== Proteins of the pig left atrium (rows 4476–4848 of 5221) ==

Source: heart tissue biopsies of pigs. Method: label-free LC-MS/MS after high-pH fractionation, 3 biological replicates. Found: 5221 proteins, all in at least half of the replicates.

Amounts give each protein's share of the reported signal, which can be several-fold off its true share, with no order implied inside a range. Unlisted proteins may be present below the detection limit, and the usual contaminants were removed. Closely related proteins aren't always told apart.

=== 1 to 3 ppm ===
ABCB1 (Uncharacterized protein) [ENSSSCP00000016317]; ABL1 (ABL proto-oncogene 1, non-receptor tyrosine kinase) [ENSSSCP00000006113]; ABLIM2 (actin binding LIM protein family, member 2) [ENSSSCP00000009296]; ACCS (1-aminocyclopropane-1-carboxylate synthase homolog (Arabidopsis)(non-functional)) [ENSSSCP00000026056]; ACTR5 (ARP5 actin-related protein 5 homolog (yeast)) [ENSSSCP00000007827]; ADAM17 [ENSSSCP00000009208]; ADAM9 (Uncharacterized protein) [ENSSSCP00000016755]; AGAP3 (ArfGAP with GTPase domain, ankyrin repeat and PH domain 3) [ENSSSCP00000025262]; AGPAT4 (Sus scrofa 1-acylglycerol-3-phosphate O-acyltransferase 4 (lysophosphatidic acid acyltransferase, delta) (AGPAT4), mRNA.) [ENSSSCP00000004360]; AHCYL2 (adenosylhomocysteinase-like 2) [ENSSSCP00000017552]; ALG13 (ALG13, UDP-N-acetylglucosaminyltransferase subunit) [ENSSSCP00000013387]; ALG5 [ENSSSCP00000009990]; ANKRD44 (ankyrin repeat domain 44) [ENSSSCP00000017029]; AP3D1 [ENSSSCP00000014299]; ARAP3 (ArfGAP with RhoGAP domain, ankyrin repeat and PH domain 3) [ENSSSCP00000015313]; ARL1 (Sus scrofa ADP-ribosylation factor-like 1 (ARL1), mRNA.) [ENSSSCP00000000930]; ARL6IP4 (ADP-ribosylation factor-like 6 interacting protein 4) [ENSSSCP00000010444]; ART4 (Sus scrofa ADP-ribosyltransferase 4 (Dombrock blood group) (ART4), mRNA.) [ENSSSCP00000028982]; ATG9A (autophagy related 9A) [ENSSSCP00000017174]; ATXN1 (ataxin 1) [ENSSSCP00000001136]; AVIL (advillin) [ENSSSCP00000023779].
BCAR1 (breast cancer anti-estrogen resistance 1) [ENSSSCP00000025692]; BIN2 [ENSSSCP00000000236]; BLNK (B-cell linker) [ENSSSCP00000011192]; BUD23 (Williams Beuren syndrome chromosome region 22) [ENSSSCP00000008237]; C1orf21 (chromosome 1 open reading frame 21) [ENSSSCP00000016501]; C2CD2L (C2CD2-like) [ENSSSCP00000016034]; C5H12orf45 (chromosome 12 open reading frame 45) [ENSSSCP00000025967]; C6H16orf80 (cilia and flagella associated protein 20) [ENSSSCP00000003025]; C8orf33 (chromosome 8 open reading frame 33) [ENSSSCP00000006289]; CAB39L (calcium binding protein 39-like) [ENSSSCP00000010028]; CAPN7 (Sus scrofa calpain 7 (CAPN7), mRNA.) [ENSSSCP00000021370]; CCDC80 (coiled-coil domain containing 80) [ENSSSCP00000012709]; CCDC85A (coiled-coil domain containing 85A) [ENSSSCP00000008960]; CD200 (CD200 molecule) [ENSSSCP00000024858]; CD2AP (CD2-associated protein) [ENSSSCP00000001885]; CDK5RAP1 (CDK5 regulatory subunit associated protein 1) [ENSSSCP00000007736]; CDKN2C (cyclin-dependent kinase inhibitor 2C (p18, inhibits CDK4)) [ENSSSCP00000004189]; CDR2L (cerebellar degeneration-related protein 2-like) [ENSSSCP00000020401]; CDS2 (CDP-diacylglycerol synthase (phosphatidate cytidylyltransferase) 2) [ENSSSCP00000021121]; CENPF (centromere protein F, 350/400kDa) [ENSSSCP00000016520]; CEP170 (Uncharacterized protein) [ENSSSCP00000027671].
CEP295 [ENSSSCP00000015867]; CHCHD1 (coiled-coil-helix-coiled-coil-helix domain containing 1) [ENSSSCP00000010989]; CHD1L (chromodomain helicase DNA binding protein 1-like) [ENSSSCP00000007145]; CHDH (choline dehydrogenase) [ENSSSCP00000012209]; CHKB [ENSSSCP00000019649]; CHMP4C (charged multivesicular body protein 4C) [ENSSSCP00000023012]; CHUK (Sus scrofa conserved helix-loop-helix ubiquitous kinase (CHUK), mRNA.) [ENSSSCP00000029824]; CIC (capicua transcriptional repressor) [ENSSSCP00000003278]; CNOT2 (CCR4-NOT transcription complex, subunit 2) [ENSSSCP00000000533]; COL4A1 (collagen, type IV, alpha 1) [ENSSSCP00000010190]; CPN1 (carboxypeptidase N, polypeptide 1) [ENSSSCP00000011235]; CPT1A (carnitine palmitoyltransferase 1A (liver)) [ENSSSCP00000013694]; CRELD2 (cysteine-rich with EGF-like domains 2) [ENSSSCP00000001049]; CSAD (cysteine sulfinic acid decarboxylase) [ENSSSCP00000000274]; CTSH (Pro-cathepsin H) [O46427]; CTTNBP2NL (CTTNBP2 N-terminal like) [ENSSSCP00000007232]; CYP20A1 (cytochrome P450, family 20, subfamily A, polypeptide 1) [ENSSSCP00000025054]; DACH1 (Uncharacterized protein) [ENSSSCP00000010097]; DAPK2 (Sus scrofa death-associated protein kinase 2 (DAPK2), mRNA.) [ENSSSCP00000024030]; DGKA (Sus scrofa diacylglycerol kinase, alpha 80kDa (DGKA), mRNA.) [ENSSSCP00000000387]; DHPS (deoxyhypusine synthase) [ENSSSCP00000014593].
DHRS13 (Uncharacterized protein) [ENSSSCP00000018837]; DHX8 (DEAH (Asp-Glu-Ala-His) box polypeptide 8) [ENSSSCP00000018412]; DICER1 (dicer 1, ribonuclease type III) [ENSSSCP00000019791]; DIMT1 (DIM1 dimethyladenosine transferase 1 homolog (S. cerevisiae)) [ENSSSCP00000025086]; DLG4 [ENSSSCP00000025399]; DNAJC1 [ENSSSCP00000019768]; DNAJC17 (DnaJ (Hsp40) homolog, subfamily C, member 17) [ENSSSCP00000005134]; DTX3L (deltex 3 like, E3 ubiquitin ligase) [ENSSSCP00000012648]; EBNA1BP2 (EBNA1 binding protein 2) [ENSSSCP00000019639]; EFR3B (EFR3 homolog B (S. cerevisiae)) [ENSSSCP00000022978]; EIF4EBP1 (eukaryotic translation initiation factor 4E binding protein 1) [ENSSSCP00000019589]; ENSSSCG00000001005 (proteasome (prosome, macropain) assembly chaperone 4) [ENSSSCP00000001075]; ENSSSCG00000001675 (Uncharacterized protein) [ENSSSCP00000001822]; ENSSSCG00000001861 (F-box protein 22) [ENSSSCP00000002036]; ENSSSCG00000002505 (poly(A) polymerase alpha) [ENSSSCP00000019601]; ENSSSCG00000002875 (programmed cell death 2-like) [ENSSSCP00000003096]; ENSSSCG00000002996 (Uncharacterized protein) [ENSSSCP00000003246]; ENSSSCG00000003636 [ENSSSCP00000003941]; ENSSSCG00000003935 (ERI1 exoribonuclease family member 3) [ENSSSCP00000004252]; ENSSSCG00000004206 (Uncharacterized protein) [ENSSSCP00000004540]; ENSSSCG00000004972 (Uncharacterized protein) [ENSSSCP00000005347].
ENSSSCG00000005113 (protein phosphatase 2, regulatory subunit B, epsilon isoform) [ENSSSCP00000005495]; ENSSSCG00000005982 (WDYHV motif containing 1) [ENSSSCP00000006390]; ENSSSCG00000006650 (golgi phosphoprotein 3-like) [ENSSSCP00000007091]; ENSSSCG00000007148 (chromosome 20 open reading frame 27) [ENSSSCP00000007611]; ENSSSCG00000008198 (ankyrin repeat domain 39) [ENSSSCP00000008753]; ENSSSCG00000008588 (FK506 binding protein 1B, 12.6 kDa) [ENSSSCP00000009158]; ENSSSCG00000009052 (Uncharacterized protein) [ENSSSCP00000009660]; ENSSSCG00000011924 (GTP-binding protein 8 (putative)) [ENSSSCP00000012705]; ENSSSCG00000012839 (Uncharacterized protein) [ENSSSCP00000013649]; ENSSSCG00000014135 (X-ray repair complementing defective repair in Chinese hamster cells 4) [ENSSSCP00000015030]; ENSSSCG00000015441 (Uncharacterized protein) [ENSSSCP00000016372]; ENSSSCG00000016235 (Uncharacterized protein) [ENSSSCP00000017199]; ENSSSCG00000016962 (Uncharacterized protein) [ENSSSCP00000017971]; ENSSSCG00000017639 (suppressor of Ty 4 homolog 1 (S. cerevisiae)) [ENSSSCP00000028464]; ENSSSCG00000017833 (Uncharacterized protein) [ENSSSCP00000018893]; ENSSSCG00000017837 (RAP1 GTPase activating protein 2) [ENSSSCP00000018897]; ENSSSCG00000020794 (general transcription factor IIF, polypeptide 2, 30kDa) [ENSSSCP00000025387]; ENSSSCG00000021102 (macrophage erythroblast attacher) [ENSSSCP00000025178]; ENSSSCG00000021150 (Uncharacterized protein) [ENSSSCP00000020553]; ENSSSCG00000021269 [ENSSSCP00000021862]; ENSSSCG00000021323 (Uncharacterized protein) [ENSSSCP00000021797].
ENSSSCG00000021469 (Uncharacterized protein) [ENSSSCP00000024114]; ENSSSCG00000021555 [ENSSSCP00000020117]; ENSSSCG00000021656 (kalirin, RhoGEF kinase) [ENSSSCP00000021063]; ENSSSCG00000021699 (Uncharacterized protein) [ENSSSCP00000026078]; ENSSSCG00000022119 [ENSSSCP00000021304]; ENSSSCG00000022425 (Uncharacterized protein) [ENSSSCP00000023694]; ENSSSCG00000022438 (Uncharacterized protein) [ENSSSCP00000023954]; ENSSSCG00000022453 (Uncharacterized protein) [ENSSSCP00000026615]; ENSSSCG00000022718 (Uncharacterized protein) [ENSSSCP00000019563]; ENSSSCG00000022860 (SAM and SH3 domain containing 1) [ENSSSCP00000020723]; ENSSSCG00000022914 [ENSSSCP00000023635]; ENSSSCG00000023047 (Uncharacterized protein) [ENSSSCP00000019384]; ENSSSCG00000023083 (Uncharacterized protein) [ENSSSCP00000019197]; ENSSSCG00000023179 (Uncharacterized protein) [ENSSSCP00000027190]; ENSSSCG00000023193 (Uncharacterized protein) [ENSSSCP00000020230]; ENSSSCG00000023251 (Uncharacterized protein) [ENSSSCP00000020575]; ENSSSCG00000023323 (Uncharacterized protein) [ENSSSCP00000022784]; ENSSSCG00000023616 (cell division cycle 34) [ENSSSCP00000026157]; ENSSSCG00000023626 (Uncharacterized protein) [ENSSSCP00000019854]; ENSSSCG00000024033 (Uncharacterized protein) [ENSSSCP00000023863]; ENSSSCG00000024123 (cell division cycle 26) [ENSSSCP00000022366].
ENSSSCG00000024182 (TNFRSF1A-associated via death domain) [ENSSSCP00000026086]; ENSSSCG00000024465 (Uncharacterized protein) [ENSSSCP00000023030]; ENSSSCG00000024664 (Uncharacterized protein) [ENSSSCP00000021727]; ENSSSCG00000025165 (Uncharacterized protein) [ENSSSCP00000022941]; ENSSSCG00000025325 (Uncharacterized protein) [ENSSSCP00000024985]; ENSSSCG00000025591 [ENSSSCP00000025965]; ENSSSCG00000025738 (Uncharacterized protein) [ENSSSCP00000023313]; ENSSSCG00000026220 (coiled-coil domain containing 8) [ENSSSCP00000024575]; ENSSSCG00000026230 (Uncharacterized protein) [ENSSSCP00000022214]; ENSSSCG00000026482 (Uncharacterized protein) [ENSSSCP00000027875]; ENSSSCG00000026595 (Uncharacterized protein) [ENSSSCP00000027400]; ENSSSCG00000026876 (abhydrolase domain containing 12) [ENSSSCP00000023095]; ENSSSCG00000027034 (Uncharacterized protein) [ENSSSCP00000027590]; ENSSSCG00000027126 (Uncharacterized protein) [ENSSSCP00000021472]; ENSSSCG00000027146 (galactosidase, alpha) [ENSSSCP00000026319]; ENSSSCG00000027552 (Uncharacterized protein) [ENSSSCP00000025773]; ENSSSCG00000027580 [ENSSSCP00000025136]; ENSSSCG00000027644 (Uncharacterized protein) [ENSSSCP00000025369]; ENSSSCG00000028041 (CREB regulated transcription coactivator 3) [ENSSSCP00000023371]; ENSSSCG00000028347 (Protein phosphatase 1) [ENSSSCP00000001320]; ENSSSCG00000028357 (Uncharacterized protein) [ENSSSCP00000025121].
ENSSSCG00000028564 [ENSSSCP00000027231]; ENSSSCG00000029033 (Uncharacterized protein) [ENSSSCP00000024143]; ENSSSCG00000029075 (Uncharacterized protein) [ENSSSCP00000022051]; ENSSSCG00000029089 (Uncharacterized protein) [ENSSSCP00000027672]; ENSSSCG00000029487 (Uncharacterized protein) [ENSSSCP00000024737]; ENSSSCG00000029577 (NOP16 nucleolar protein) [ENSSSCP00000025249]; ENSSSCG00000029712 (Uncharacterized protein) [ENSSSCP00000023361]; ENSSSCG00000029729 (Uncharacterized protein) [ENSSSCP00000021769]; ENSSSCG00000029922 (Nucleolar GTP-binding protein 1) [ENSSSCP00000024059]; ENSSSCG00000030353 (nudE neurodevelopment protein 1) [ENSSSCP00000020320]; ENSSSCG00000030439 (Peptidyl-prolyl cis-trans isomerase) [ENSSSCP00000028134]; ENSSSCG00000030920 (Zinc transporter SLC39A7) [ENSSSCP00000029331]; EPHA4 (Sus scrofa EPH receptor A4 (EPHA4), mRNA.) [ENSSSCP00000017193]; ERAL1 [ENSSSCP00000018835]; ERBB2 (v-erb-b2 avian erythroblastic leukemia viral oncogene homolog 2) [ENSSSCP00000018545]; ERBIN (Uncharacterized protein) [ENSSSCP00000028522]; ERO1B [ENSSSCP00000010823]; EXOSC2 (exosome component 2) [ENSSSCP00000006111]; EXOSC9 (exosome component 9) [ENSSSCP00000009705]; FAM120B (Uncharacterized protein) [ENSSSCP00000027903]; FGFR1OP2 (FGFR1 oncogene partner 2) [ENSSSCP00000025722].
FILIP1L (filamin A interacting protein 1-like) [ENSSSCP00000012755]; FKBP14 (FK506 binding protein 14, 22 kDa) [ENSSSCP00000024098]; FMNL3 (Uncharacterized protein) [ENSSSCP00000026968]; FOLR1 (folate receptor 1) [ENSSSCP00000022122]; FRMD8 (FERM domain containing 8) [ENSSSCP00000013816]; FUT11 (fucosyltransferase 11 (alpha (1,3) fucosyltransferase)) [ENSSSCP00000010988]; GAK (cyclin G associated kinase) [ENSSSCP00000026316]; GATA6 (Sus scrofa transcription factor GATA-6 (GATA-6), mRNA.) [ENSSSCP00000004009]; GBA2 (glucosidase, beta (bile acid) 2) [ENSSSCP00000005713]; GGACT (gamma-glutamylamine cyclotransferase) [ENSSSCP00000010170]; GLYCTK (glycerate kinase) [ENSSSCP00000012184]; GORASP1 (golgi reassembly stacking protein 1, 65kDa) [ENSSSCP00000019243]; GPAT4 (Sus scrofa 1-acylglycerol-3-phosphate O-acyltransferase 6 (lysophosphatidic acid acyltransferase, zeta) (AGPAT6), mRNA.) [ENSSSCP00000007481]; GRB14 (growth factor receptor-bound protein 14) [ENSSSCP00000016851]; GRIP2 (glutamate receptor interacting protein 2) [ENSSSCP00000012363]; GUCY1A2 (guanylate cyclase 1, soluble, alpha 2) [ENSSSCP00000025361]; GUCY1B3 (guanylate cyclase 1, soluble, beta 3) [ENSSSCP00000009461]; HBZ (hemoglobin, zeta) [ENSSSCP00000008514]; HIC1 [ENSSSCP00000023257]; HMGN3 (high mobility group nucleosomal binding domain 3) [ENSSSCP00000004821]; HMOX1 (heme oxygenase (decycling) 1) [ENSSSCP00000027528].
HSF1 (heat shock transcription factor 1) [ENSSSCP00000006326]; IGHMBP2 (immunoglobulin mu binding protein 2) [ENSSSCP00000013690]; INA (internexin neuronal intermediate filament protein, alpha) [ENSSSCP00000011287]; INPP5F (Uncharacterized protein) [ENSSSCP00000011386]; IRF9 (interferon regulatory factor 9) [ENSSSCP00000002188]; ISPD (Uncharacterized protein) [ENSSSCP00000016287]; ITIH5 (Uncharacterized protein) [ENSSSCP00000011869]; IVNS1ABP (influenza virus NS1A binding protein) [ENSSSCP00000016507]; JAM3 (junctional adhesion molecule 3) [ENSSSCP00000016179]; KCMF1 (potassium channel modulatory factor 1) [ENSSSCP00000008800]; KDSR (3-ketodihydrosphingosine reductase) [ENSSSCP00000019781]; KIAA1217 [ENSSSCP00000011811]; KIF3A (kinesin family member 3A) [ENSSSCP00000015194]; KLHDC4 (kelch domain containing 4) [ENSSSCP00000002864]; L1CAM (L1 cell adhesion molecule) [ENSSSCP00000013596]; LCN2 (Sus scrofa lipocalin 2 (LCN2), mRNA.) [ENSSSCP00000006041]; LDLRAP1 (low density lipoprotein receptor adaptor protein 1) [ENSSSCP00000003851]; LIX1L (Lix1 homolog (chicken) like) [ENSSSCP00000026981]; LSS (lanosterol synthase (2,3-oxidosqualene-lanosterol cyclase)) [ENSSSCP00000023192]; LUC7L (LUC7-like (S. cerevisiae)) [ENSSSCP00000008518]; LYN (LYN proto-oncogene, Src family tyrosine kinase) [ENSSSCP00000006663].
LYSMD1 (LysM, putative peptidoglycan-binding, domain containing 1) [ENSSSCP00000020608]; MAN2A1 (mannosidase, alpha, class 2A, member 1) [ENSSSCP00000015100]; MARF1 [ENSSSCP00000023345]; MBD3 (methyl-CpG binding domain protein 3) [ENSSSCP00000014284]; MCRIP2 (family with sequence similarity 195, member A) [ENSSSCP00000008538]; MCT7 (Sus scrofa tryptase (MCT7), mRNA.) [ENSSSCP00000026057]; METTL17 (methyltransferase like 17) [ENSSSCP00000020050]; MFF [ENSSSCP00000025954]; MGRN1 (Uncharacterized protein) [ENSSSCP00000008467]; MIB1 (E3 ubiquitin-protein ligase MIB1) [ENSSSCP00000025076]; MIOS (Sus scrofa missing oocyte, meiosis regulator, homolog (Drosophila) (MIOS), mRNA.) [ENSSSCP00000016270]; MKL2 (Uncharacterized protein) [ENSSSCP00000021616]; MTERF4 (mitochondrial transcription termination factor 4) [ENSSSCP00000017354]; MTHFD2L (methylenetetrahydrofolate dehydrogenase (NADP+ dependent) 2-like) [ENSSSCP00000009562]; MTMR1 (myotubularin related protein 1) [ENSSSCP00000013549]; MXRA5 (matrix-remodelling associated 5) [ENSSSCP00000013641]; MYO9B (Uncharacterized protein) [ENSSSCP00000014753]; NAA25 (N(alpha)-acetyltransferase 25, NatB auxiliary subunit) [ENSSSCP00000025868]; NARS2 (asparaginyl-tRNA synthetase 2, mitochondrial (putative)) [ENSSSCP00000015814]; NBN (nibrin) [ENSSSCP00000006536]; NCBP1 [ENSSSCP00000005759].
NCBP2 [ENSSSCP00000024947]; NCBP3 (chromosome 17 open reading frame 85) [ENSSSCP00000018929]; NCOR1 (Uncharacterized protein) [ENSSSCP00000019114]; NDC1 (NDC1 transmembrane nucleoporin) [ENSSSCP00000023298]; NEK3 (NIMA-related kinase 3) [ENSSSCP00000010008]; NEO1 (neogenin 1) [ENSSSCP00000002100]; NF1 (Uncharacterized protein) [ENSSSCP00000018804]; NOP2 (NOP2 nucleolar protein) [ENSSSCP00000000742]; NOSTRIN (nitric oxide synthase trafficking) [ENSSSCP00000016875]; NPL (Sus scrofa N-acetylneuraminate pyruvate lyase (dihydrodipicolinate synthase) (NPL), mRNA.) [ENSSSCP00000027926]; NUP37 (Uncharacterized protein) [ENSSSCP00000000919]; NUP85 (nucleoporin 85kDa) [ENSSSCP00000018230]; OLFML2A (olfactomedin-like 2A) [ENSSSCP00000005990]; P3H3 (leprecan-like 2) [ENSSSCP00000000726]; P3H4 (leprecan-like 4) [ENSSSCP00000018470]; PAAF1 (proteasomal ATPase-associated factor 1) [ENSSSCP00000015750]; PARP9 (poly (ADP-ribose) polymerase family, member 9) [ENSSSCP00000021027]; PBX1 [ENSSSCP00000006750]; PDCD2 (Sus scrofa programmed cell death 2 (PDCD2), mRNA.) [ENSSSCP00000019655]; PDK4 (Sus scrofa pyruvate dehydrogenase kinase, isozyme 4 (PDK4), nuclear gene encoding mitochondrial protein, mRNA.) [ENSSSCP00000016261]; PDRG1 (Uncharacterized protein) [ENSSSCP00000007706].
PES1 (Sus scrofa pescadillo homolog 1, containing BRCT domain (zebrafish) (PES1), mRNA.) [ENSSSCP00000010681]; PFKFB2 (6-phosphofructo-2-kinase/fructose-2,6-biphosphatase 2) [ENSSSCP00000016603]; PHACTR2 (Uncharacterized protein) [ENSSSCP00000004464]; PHYHD1 (phytanoyl-CoA dioxygenase domain containing 1) [ENSSSCP00000006069]; PI16 (peptidase inhibitor 16) [ENSSSCP00000001705]; PIK3C3 (phosphatidylinositol 3-kinase, catalytic subunit type 3) [ENSSSCP00000004057]; PLAT (plasminogen activator, tissue) [ENSSSCP00000007494]; PLCD3 (phospholipase C, delta 3) [ENSSSCP00000018370]; PLEK (Pleckstrin) [ENSSSCP00000008911]; PLEKHA5 (Uncharacterized protein) [ENSSSCP00000000619]; PLIN1 [ENSSSCP00000002017]; PNPLA8 (patatin-like phospholipase domain containing 8) [ENSSSCP00000016378]; POGZ (pogo transposable element with ZNF domain) [ENSSSCP00000007061]; POU2F1 (POU class 2 homeobox 1) [ENSSSCP00000006729]; PPAN (peter pan homolog (Drosophila)) [ENSSSCP00000014525]; PPCDC (phosphopantothenoylcysteine decarboxylase) [ENSSSCP00000022843]; PPIL4 (peptidylprolyl isomerase (cyclophilin)-like 4) [ENSSSCP00000023314]; PPP1R10 (Serine/threonine-protein phosphatase 1 regulatory subunit 10) [Q767K9]; PPP1R1A (Uncharacterized protein) [ENSSSCP00000024721]; PPP4R3A (SMEK homolog 1, suppressor of mek1 (Dictyostelium)) [ENSSSCP00000002642]; PPWD1 (Sus scrofa peptidylprolyl isomerase domain and WD repeat containing 1 (PPWD1), mRNA.) [ENSSSCP00000017953].
PRMT9 (protein arginine methyltransferase 9) [ENSSSCP00000009634]; PTPN2 (protein tyrosine phosphatase, non-receptor type 2) [ENSSSCP00000020859]; PTPN23 [ENSSSCP00000021458]; PTPRD (Uncharacterized protein) [ENSSSCP00000005584]; PTX3 (pentraxin 3, long) [ENSSSCP00000012497]; PXK (PX domain containing serine/threonine kinase) [ENSSSCP00000012227]; PYROXD2 (Uncharacterized protein) [ENSSSCP00000011222]; QTRTD1 (Uncharacterized protein) [ENSSSCP00000022289]; RAB13 (RAB13, member RAS oncogene family) [ENSSSCP00000019318]; RAB33B (RAB33B, member RAS oncogene family) [ENSSSCP00000024500]; RAB9A (RAB9A, member RAS oncogene family) [ENSSSCP00000012906]; RABAC1 (Rab acceptor 1 (prenylated)) [ENSSSCP00000003300]; RABL6 (RAB, member RAS oncogene family-like 6) [ENSSSCP00000006251]; RANBP9 (RAN binding protein 9) [ENSSSCP00000001127]; RAPGEF1 (Rap guanine nucleotide exchange factor (GEF) 1) [ENSSSCP00000006127]; RBM4B (RNA-binding protein 4B) [Q06AT9]; RBMS2 (RNA binding motif, single stranded interacting protein 2) [ENSSSCP00000000428]; RCC1L (Williams-Beuren syndrome chromosome region 16) [ENSSSCP00000008249]; RCOR1 (REST corepressor 1) [ENSSSCP00000002734]; RECQL (RecQ helicase-like) [ENSSSCP00000000610]; RFC3 (replication factor C (activator 1) 3, 38kDa) [ENSSSCP00000009979].
RFC4 (replication factor C (activator 1) 4, 37kDa) [ENSSSCP00000012575]; RGCC (regulator of cell cycle) [ENSSSCP00000010073]; RGL2 (ral guanine nucleotide dissociation stimulator-like 2) [ENSSSCP00000001635]; RHOQ (Uncharacterized protein) [ENSSSCP00000009006]; RNASEH1 (ribonuclease H1) [ENSSSCP00000027507]; RNF185 (ring finger protein 185) [ENSSSCP00000010695]; RRM2B (ribonucleotide reductase M2 B (TP53 inducible)) [ENSSSCP00000006468]; RRP15 (ribosomal RNA processing 15 homolog (S. cerevisiae)) [ENSSSCP00000021741]; RRS1 (RRS1 ribosome biogenesis regulator homolog (S. cerevisiae)) [ENSSSCP00000006625]; RSC1A1 (regulatory solute carrier protein, family 1, member 1) [ENSSSCP00000003759]; RUFY3 (RUN and FYVE domain containing 3) [ENSSSCP00000021303]; RWDD4 (RWD domain containing 4) [ENSSSCP00000016716]; RXRG (Sus scrofa retinoid X receptor, gamma (RXRG), mRNA.) [ENSSSCP00000006747]; SAP130 (Sin3A-associated protein, 130kDa) [ENSSSCP00000016808]; SCARA5 (scavenger receptor class A, member 5) [ENSSSCP00000010329]; SDC4 (Syndecan-4) [ENSSSCP00000007885]; SDE2 (SDE2 telomere maintenance homolog (S. pombe)) [ENSSSCP00000011576]; SEC61A1 (Sus scrofa Sec61 alpha 1 subunit (S. cerevisiae) (SEC61A1), mRNA.) [ENSSSCP00000012384]; SELENOM (selenoprotein M) [ENSSSCP00000022697]; SESN1 (sestrin 1) [ENSSSCP00000004739]; SESTD1 (Uncharacterized protein) [ENSSSCP00000016958].
SH3PXD2A (SH3 and PX domains 2A) [ENSSSCP00000011298]; SHARPIN (SHANK-associated RH domain interactor) [ENSSSCP00000006323]; SIKE1 (suppressor of IKBKE 1) [ENSSSCP00000007201]; SIRT4 (sirtuin 4) [ENSSSCP00000010568]; SLC25A29 (solute carrier family 25 (mitochondrial carnitine/acylcarnitine carrier), member 29) [ENSSSCP00000002728]; SLC44A1 (solute carrier family 44 (choline transporter), member 1) [ENSSSCP00000028533]; SMG9 (SMG9 nonsense mediated mRNA decay factor) [ENSSSCP00000003322]; SNUPN (snurportin 1) [ENSSSCP00000002052]; SP1 (Sp1 transcription factor) [ENSSSCP00000000286]; SPTA1 (spectrin, alpha, erythrocytic 1) [ENSSSCP00000006854]; SSSCA1 (Uncharacterized protein) [ENSSSCP00000025435]; SSU72 (SSU72 RNA polymerase II CTD phosphatase homolog (S. cerevisiae)) [ENSSSCP00000003631]; STARD10 (StAR-related lipid transfer (START) domain containing 10) [ENSSSCP00000015736]; STK10 (Uncharacterized protein) [ENSSSCP00000021354]; STK39 (Uncharacterized protein) [ENSSSCP00000022738]; STX6 (syntaxin 6) [ENSSSCP00000016475]; SULT1C4 (sulfotransferase family, cytosolic, 1C, member 4) [ENSSSCP00000021658]; SYNE3 (spectrin repeat containing, nuclear envelope family member 3) [ENSSSCP00000002702]; TANC2 (tetratricopeptide repeat, ankyrin repeat and coiled-coil containing 2) [ENSSSCP00000018330]; TEK (TEK tyrosine kinase, endothelial) [ENSSSCP00000005506]; TEX2 (testis expressed 2) [ENSSSCP00000018308].
THBS3 (thrombospondin 3) [ENSSSCP00000006952]; TIMP2 (Sus scrofa TIMP metallopeptidase inhibitor 2 (TIMP2), mRNA.) [ENSSSCP00000018187]; TM9SF1 (Uncharacterized protein) [ENSSSCP00000002185]; TMED3 (transmembrane emp24 protein transport domain containing 3) [ENSSSCP00000025974]; TMEM115 (transmembrane protein 115) [ENSSSCP00000012165]; TMEM141 (transmembrane protein 141) [ENSSSCP00000006252]; TMEM205 (transmembrane protein 205) [ENSSSCP00000014476]; TMEM38B (transmembrane protein 38B) [ENSSSCP00000005825]; TMEM55B (transmembrane protein 55B) [ENSSSCP00000002334]; TOE1 (target of EGR1, member 1 (nuclear)) [ENSSSCP00000004233]; TOM1L1 (target of myb1 (chicken)-like 1) [ENSSSCP00000020115]; TOR1B (Uncharacterized protein) [ENSSSCP00000006088]; TRAPPC2L (trafficking protein particle complex 2-like) [ENSSSCP00000002857]; TRIM3 (tripartite motif containing 3) [ENSSSCP00000015555]; TRIM32 (Uncharacterized protein) [ENSSSCP00000030370]; TRMT10A [ENSSSCP00000009790]; TTC4 (tetratricopeptide repeat domain 4) [ENSSSCP00000004160]; UBTF (upstream binding transcription factor, RNA polymerase I) [ENSSSCP00000018395]; UEVLD (UEV and lactate/malate dehyrogenase domains) [ENSSSCP00000014198]; ULK3 (unc-51 like kinase 3) [ENSSSCP00000002076]; UNK (unkempt family zinc finger) [ENSSSCP00000018224].
UPF3B (UPF3 regulator of nonsense transcripts homolog B (yeast)) [ENSSSCP00000013415]; USP11 (ubiquitin specific peptidase 11) [ENSSSCP00000013061]; VAMP7 (vesicle-associated membrane protein 7) [ENSSSCP00000025534]; VPS39 (vacuolar protein sorting 39 homolog (S. cerevisiae)) [ENSSSCP00000005101]; WAPL (wings apart-like homolog (Drosophila)) [ENSSSCP00000011045]; WDR13 (WD repeat domain 13) [ENSSSCP00000026037]; WDR41 (WD repeat domain 41) [ENSSSCP00000014991]; WIZ (widely interspaced zinc finger motifs) [ENSSSCP00000027089]; XPO4 (exportin 4) [ENSSSCP00000009893]; ZFPL1 (zinc finger protein-like 1) [ENSSSCP00000013832]; ZNF24 (zinc finger protein 24) [ENSSSCP00000021020]; ZNF384 (zinc finger protein 384) [ENSSSCP00000000748]; ZNF629 (Uncharacterized protein) [ENSSSCP00000008308]; ZNF706 (zinc finger protein 706) [ENSSSCP00000029399]; ZNF768 (zinc finger protein 768) [ENSSSCP00000027812]; ZNF787 (zinc finger protein 787) [ENSSSCP00000003596].